# LPU83_2133 Alcohol dehydrogenase zinc-binding domain protein, Rhizobium favelukesii [W6RBV2]

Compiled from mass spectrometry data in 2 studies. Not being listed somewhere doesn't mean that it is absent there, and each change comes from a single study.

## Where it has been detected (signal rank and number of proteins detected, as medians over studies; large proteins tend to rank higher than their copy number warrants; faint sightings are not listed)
• cultured cells; #590 of 3300 (1 study)

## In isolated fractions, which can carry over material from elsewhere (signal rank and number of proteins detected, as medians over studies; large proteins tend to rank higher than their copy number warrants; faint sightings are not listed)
• cultured cells, membranes; #100 of 2800 (1 study)
• cultured cells, cytosol; #540 of 1800 (1 study)